Title: Schizosaccharomyces pombe prh1 (Probable ATP-dependent RNA helicase prh1)

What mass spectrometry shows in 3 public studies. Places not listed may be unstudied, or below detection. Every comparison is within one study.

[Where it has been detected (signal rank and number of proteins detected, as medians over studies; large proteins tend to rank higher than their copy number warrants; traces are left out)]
• cultured cells: no. 1900 of 3000 (2 studies, 1600 to 2200)

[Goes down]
• phosphate-free medium for 4 h vs before starvation [Schizosaccharomyces pombe whole-cell lysates]: 1.5-fold
• phosphate-free medium for 8 h vs before starvation [Schizosaccharomyces pombe whole-cell lysates]: 2.1-fold
• phosphate-free medium for 12 h vs before starvation [Schizosaccharomyces pombe whole-cell lysates]: 2.1-fold
• phosphate-free medium for 24 h vs before starvation [Schizosaccharomyces pombe whole-cell lysates]: 2.1-fold